Indoxyl sulfate

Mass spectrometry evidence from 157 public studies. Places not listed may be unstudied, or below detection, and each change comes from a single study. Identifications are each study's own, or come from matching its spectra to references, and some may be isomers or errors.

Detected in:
blood plasma (Homo sapiens)  24 studies
blood serum (Mus musculus)  19 studies
blood plasma (Mus musculus)  13 studies
blood serum (Homo sapiens)  11 studies
liver (Mus musculus)  11 studies
urine (Homo sapiens)  8 studies
heart (Mus musculus)  6 studies
kidney (Mus musculus)  4 studies
lung (Mus musculus)  3 studies
gastrocnemius muscle (Mus musculus)  3 studies
blood plasma (Rattus norvegicus)  3 studies
skeletal muscle (Bos taurus)  2 studies
blood serum (Canis lupus familiaris)  2 studies
breast milk (Homo sapiens)  2 studies
cerebrospinal fluid (Homo sapiens)  2 studies
feces (Homo sapiens)  2 studies
frontal cortex (Mus musculus)  2 studies
liver (Rattus norvegicus)  2 studies
blood serum (Rattus norvegicus)  2 studies
right ventricle (Rattus norvegicus)  2 studies
blood serum (Bos taurus)  1 study
blood plasma (Bos taurus)  1 study
uterine fluid (Bos taurus)  1 study
blood plasma (Capra hircus)  1 study
milk (Capra hircus)  1 study
larva (Danio rerio)  1 study
scalp (Homo sapiens)  1 study
blood serum (Homo sapiens with Plasmodium falciparum)  1 study
jejunum lumen (Homo sapiens)  1 study
melanoma xenograft tumor (Homo sapiens with Mus musculus)  1 study
xenograft tumor (Homo sapiens with Mus musculus)  1 study
HOG cells (Homo sapiens)  1 study
intestinal lumen (Homo sapiens)  1 study
stool (Homo sapiens)  1 study
blood (Homo sapiens)  1 study
neutrophils (Homo sapiens)  1 study
thyroid (Homo sapiens)  1 study
left ventricle (Homo sapiens)  1 study
amniotic fluid (Homo sapiens)  1 study
red blood cells (Homo sapiens)  1 study
liver (Homo sapiens)  1 study
metastatic tumor (Homo sapiens)  1 study
IMR-90 cells (Homo sapiens)  1 study
clear cell renal cell carcinoma (Homo sapiens)  1 study
kidney (Homo sapiens)  1 study
brain (Mus musculus)  1 study
hindbrain (Mus musculus)  1 study
feces (Mus musculus with Bacteroides acidifaciens)  1 study
feces (Mus musculus with Escherichia coli)  1 study
blood (Mus musculus)  1 study
kidney cortex (Mus musculus)  1 study
small intestine contents (Mus musculus)  1 study
cecal contents (Mus musculus with Bacteroides thetaiotaomicron with Clostridium sporogenes with Escherichia coli)  1 study
cecal contents (Mus musculus with Bacteroides thetaiotaomicron with Clostridium sporogenes with Escherichia coli with Clostridioides difficile)  1 study
blood serum (Mus musculus with Bacteroides thetaiotaomicron with Collinsella aerofaciens with Eubacterium rectale with Parabacteroides distasonis with Edwardsiella tarda)  1 study
blood serum (Mus musculus with Bacteroides thetaiotaomicron with Collinsella aerofaciens with Eubacterium rectale with Parabacteroides distasonis with Edwardsiella tarda with Clostridium sporogenes)  1 study
urine (Mus musculus with Bacteroides thetaiotaomicron with Collinsella aerofaciens with Eubacterium rectale with Parabacteroides distasonis with Edwardsiella tarda)  1 study
urine (Mus musculus with Bacteroides thetaiotaomicron with Collinsella aerofaciens with Eubacterium rectale with Parabacteroides distasonis with Edwardsiella tarda with Clostridium sporogenes)  1 study
urine (Mus musculus with Citrobacter portucalensis)  1 study
blood plasma (Mus musculus with Plasmodium chabaudi)  1 study
hippocampus (Mus musculus)  1 study
hypothalamus (Mus musculus)  1 study
medulla (Mus musculus)  1 study
midbrain (Mus musculus)  1 study
olfactory bulb (Mus musculus)  1 study
pons (Mus musculus)  1 study
thalamus (Mus musculus)  1 study
basal ganglia (Mus musculus)  1 study
cecum (Mus musculus with Escherichia coli)  1 study
cecum (Mus musculus)  1 study
cecum (Mus musculus with microbial community)  1 study
intestinal epithelial cells (Mus musculus)  1 study
urine (Mus musculus)  1 study
dorsal root ganglion (Mus musculus)  1 study
small intestine (Mus musculus)  1 study
embryonic liver (Mus musculus)  1 study
embryonic cerebrospinal fluid (Mus musculus)  1 study
colon mucosa (Mus musculus)  1 study
extraocular muscle (Mus musculus)  1 study
quadriceps muscle (Mus musculus)  1 study
stomach contents (Mus musculus)  1 study
proximal small intestine contents (Mus musculus)  1 study
mid small intestine contents (Mus musculus)  1 study
distal small intestine contents (Mus musculus)  1 study
white adipose tissue (Mus musculus)  1 study
bronchoalveolar lavage fluid (Mus musculus)  1 study
extensor digitorum longus muscle (Mus musculus)  1 study
soleus muscle (Mus musculus)  1 study
astrocytes (Mus musculus)  1 study
CD8+ T cells (Mus musculus)  1 study
colon (Mus musculus)  1 study
heart (Rattus norvegicus)  1 study
urine (Rattus norvegicus)  1 study
cerebral cortex (Rattus norvegicus)  1 study
whole tadpole (Xenopus tropicalis)  1 study
small intestine contents (microbial community with Mus musculus)  1 study

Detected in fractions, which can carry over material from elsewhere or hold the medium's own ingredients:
cultured cells, culture medium (Acutalibacter muris)  1 study
cultured cells, culture medium (Akkermansia muciniphila)  1 study
cultured cells, culture medium (Bacteroides caecimuris)  1 study
cultured cells, culture medium (Bifidobacterium animalis)  1 study
cultured cells, culture medium (Blautia coccoides)  1 study
cultured cells, culture medium (Clostridium innocuum)  1 study
cultured cells, culture medium (Enterocloster clostridioformis)  1 study
cultured cells, culture medium (Enterococcus faecalis)  1 study
cultured cells, culture medium (Flavonifractor plautii)  1 study
breast milk, fat fraction (Homo sapiens)  1 study
breast milk, skim fraction (Homo sapiens)  1 study
CAR-T cells, culture medium (Homo sapiens)  1 study
cultured cells, culture medium (Limosilactobacillus reuteri)  1 study
cultured cells, culture medium (Muribaculum intestinale)  1 study
heart interstitial fluid, interstitial fluid (Mus musculus)  1 study
kidney interstitial fluid, interstitial fluid (Mus musculus)  1 study
liver interstitial fluid, interstitial fluid (Mus musculus)  1 study
lung interstitial fluid, interstitial fluid (Mus musculus)  1 study
HEC-1-A cells, culture medium (Streptococcus pyogenes with Homo sapiens)  1 study
cultured cells, culture medium (Turicimonas muris)  1 study

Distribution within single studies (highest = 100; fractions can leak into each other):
Mus musculus: kidney 100, lung 35, heart 22, liver 18
Mus musculus: kidney interstitial fluid interstitial fluid 100, lung interstitial fluid interstitial fluid 34, heart interstitial fluid interstitial fluid 21, liver interstitial fluid interstitial fluid 16

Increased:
serum of adult C57BL/6J mice fed a casein diet | adenine-induced chronic kidney disease vs control casein diet | 2.1x (n=8)
serum of adult male Swiss Webster mice | Bacteroides thetaiotaomicron mono-colonization vs germ-free | quantified only in B. thetaiotaomicron (n=4)
serum of 12-week-old mice | SPF microbiota colonization vs germ-free | quantified only in SPF microbiota (n=6)
serum of male student race-walking athletes | 3 h recovery after race walk vs before race walk | 1.9x (n=19)
serum of male C57BL/6 STAM-model mice at 10 weeks of age | STZ plus high-fat diet (STAM) vs control at 10 weeks of age | 1.8x (n=5)
brain of 15-17 week old mice | Aldh7a1 knockout vs wild type | 3.4x (n=3)
bronchoalveolar lavage fluid of adult male C57BL/6 mice | bleomycin (1 week) vs saline | 5.1x (n=6)
bronchoalveolar lavage fluid of adult male C57BL/6 mice | bleomycin (2 weeks) vs saline | 14x (n=6)
bronchoalveolar lavage fluid of adult male C57BL/6 mice | bleomycin (4 weeks) vs saline | 6.7x (n=6)
cecal contents of 129S1/SvImJ mice | metronidazole vs placebo, both on high-fat diet | 7.7x (n=4)
cecal contents of C57BL/6J mice | metronidazole vs placebo, both on high-fat diet | quantified only in B6 HFD metronidazole (n=4)
cecal contents of C57BL/6J mice | vancomycin vs placebo, both on high-fat diet | quantified only in B6 HFD vancomycin (n=4)
luminal contents of the cecum of C57BL/6 mice | amoxicillin vs vehicle | 2.1x (n=6)
feces of germ-free C57BL/6 mice | Escherichia coli colonization vs germ-free | quantified only in E. coli (n=3)
hearts of aged (24-month-old) male C57BL/6J mice | LPS (1 mg/kg, 18 h) vs sham control | 3.5x (n=5)
intestinal epithelial cells from the proximal small intestine of adult Dars2 fl/fl mice | Dars2 knockout vs control, both Dars2 fl/fl mice given tamoxifen | 2.2x (n=8)
liver of 12-week-old mice | SPF microbiota colonization vs germ-free | quantified only in SPF microbiota (n=7)
liver of adult male C57BL/6 mice | daytime feeding vs night feeding, collected at ZT11 | 1.6x (n=3)
WM3311 human melanoma xenograft tumors in mice | long-chain triglyceride ketogenic diet vs control diet | 1.9x (n=9)
WM3311 human melanoma xenograft tumors in mice | LCT-MCT ketogenic diet vs control diet | 2.4x (n=9)
cooked pectoralis profundus muscle of Black Angus cattle | pasture-finished vs grain-finished | 1.8x (n=18)
spleen of 12-week-old mice | SPF microbiota colonization vs germ-free | quantified only in SPF microbiota (n=7)
urine of adult male Swiss Webster mice | five-member bacterial community vs germ-free | 450x (n=3)
urine of adult male Swiss Webster mice | six-member bacterial community vs germ-free | 580x (n=3)
urine of adult male Swiss Webster mice | conventional microbiota vs germ-free | 370x (n=3)
urine of adult male Swiss Webster mice | Citrobacter portucalensis mono-colonization vs germ-free | 63x (n=8)
urine of 12-week-old mice | SPF microbiota colonization vs germ-free | 900x (n=7)
AsPC-1 cell-derived xenograft tumors in nude mice | gemcitabine vs saline | 2.6x (n=6)

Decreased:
blood plasma of C57BL/6 mice | aged vs young | 3.3x (n=5)
blood plasma of C57BL/6 mice | high-fat diet vs normal diet | 3.4x (n=5)
plasma of adult male Sprague-Dawley rats | chronic unpredictable mild stress vs unstressed control, both given saline | 1.6x (n=8)
blood plasma of healthy adults with overweight or obesity | high-dose glucagon infusion 71 h vs before infusion | 1.6x (n=10)
serum of pet dogs | diabetic vs healthy | 3.5x (n=12)
serum of adult male C57BL/6J mice | ozone vs air exposure, both on normal drinking water | 1.9x (n=8)
serum of adult male C57BL/6J mice | antibiotic cocktail vs normal drinking water, both exposed to air | 2.8x (n=7)
serum of adult dogs | diabetic vs healthy, both fasted | 4x (n=15)
serum of adult dogs | diabetic vs healthy, both fed | 3.8x (n=12)
serum of adult mice | chronic 5% CCl4 vs olive oil control | 1.7x (n=6)
serum of adult mice | chronic 10% CCl4 vs olive oil control | 1.7x (n=6)
serum of adult mice | acute 5% CCl4 (single dose) vs olive oil control | 1.6x (n=6)
serum of C57BL/6J mice bearing orthotopic PDAC tumors | metronidazole vs untreated | 79x (n=5)
culture supernatant of Clostridium innocuum grown anaerobically in modified BHI broth vs uninoculated modified BHI broth processed like culture supernatants | Clostridium innocuum culture vs uninoculated medium | 4.6x (n=4)
culture supernatant of Bacteroides caecimuris grown anaerobically in modified BHI broth vs uninoculated modified BHI broth processed like culture supernatants | Bacteroides caecimuris culture vs uninoculated medium | 2.5x (n=4)
culture supernatant of Lactobacillus reuteri grown anaerobically in modified BHI broth vs uninoculated modified BHI broth processed like culture supernatants | Limosilactobacillus reuteri culture vs uninoculated medium | 2.3x (n=4)
culture supernatant of Enterococcus faecalis grown anaerobically in modified BHI broth vs uninoculated modified BHI broth processed like culture supernatants | Enterococcus faecalis culture vs uninoculated medium | 2.3x (n=4); this study has 6 more such comparisons
hearts of 5-6-month-old C57BL/6 mice vs hearts of 26-month-old C57BL/6 mice | young (5-6 months) vs old (26 months), both untreated | 1.6x (n=10)
kidneys of newborn (P0) mice | prenatal rapamycin vs vehicle in Tsc1 knockout | 1.5x (n=5)
liver of adult mice | intermittent fasting vs ad libitum feeding, in wild-type mice | 2.2x (n=4)
lungs of 10-week-old female db/db mice vs lungs of 10-week-old female WT C57BL/6J mice | db/db vs WT, both exposed to room air | 1.7x (n=8)
lung tissue of adult male C57BL/6J mice | antibiotics vs control water, both in air | 1.7x (n=7)
lower small intestine contents of adult C57BL/6 mice | streptomycin treatment vs untreated | 5.1x (n=4)

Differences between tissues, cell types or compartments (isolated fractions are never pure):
Mus musculus | kidney vs heart | 3.2x higher (n=8)
Mus musculus interstitial fluid | kidney vs heart interstitial fluid | 3.7x higher (n=8)
Mus musculus | lung vs heart | 1.6x higher (n=7)